## PI 20:4_18:1

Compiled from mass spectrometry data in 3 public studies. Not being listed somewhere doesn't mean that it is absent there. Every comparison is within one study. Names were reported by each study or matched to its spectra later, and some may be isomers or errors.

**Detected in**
- lung (Mus musculus) | 1 study
- lung (Mus musculus with Mycobacterium tuberculosis) | 1 study
- liver (Mus musculus) | 1 study
- brain (Mus musculus) | 1 study
- optic chiasm (Xenopus laevis) | 1 study
- optic tectum (Xenopus laevis) | 1 study

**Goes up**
- lung of adult female BALB/c mice; 4 weeks after Mycobacterium tuberculosis infection vs uninfected: 2.6-fold (n=6)
- lung of adult female BALB/c mice; 12 weeks after Mycobacterium tuberculosis infection vs uninfected: 3.4-fold (n=5)